Title: TRIAP1 (TP53 regulated inhibitor of apoptosis 1) in Sus scrofa

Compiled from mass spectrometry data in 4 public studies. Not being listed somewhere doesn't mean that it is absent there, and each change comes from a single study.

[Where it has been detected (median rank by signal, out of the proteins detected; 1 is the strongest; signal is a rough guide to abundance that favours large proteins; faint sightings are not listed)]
  liver	#1700 of 5600 (1 study)
  heart left ventricle	#1400 of 3500 (1 study)
  pancreas	#2600 of 6000 (1 study)
  anterior pituitary cells	#4400 of 6400 (1 study)